# Actin related protein 1, centractin (actr1b) in Danio rerio

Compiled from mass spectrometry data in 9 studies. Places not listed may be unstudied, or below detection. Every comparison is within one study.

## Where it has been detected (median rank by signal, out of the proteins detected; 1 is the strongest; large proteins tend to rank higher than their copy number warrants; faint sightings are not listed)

PAC2 cells; #370 of 6400 (1 study)
liver; #950 of 5200 (1 study)
endothelial cells; #840 of 2000 (1 study)
testis; #680 of 1100 (1 study)
embryo; #1100 of 2700 (2 studies, 870 to 1300)
heart; #750 of 1200 (1 study)
sperm; #1600 of 4700 (1 study)

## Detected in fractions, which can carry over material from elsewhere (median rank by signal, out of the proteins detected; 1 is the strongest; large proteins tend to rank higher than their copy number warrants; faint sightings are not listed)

lens, cortex; #420 of 1600 (1 study)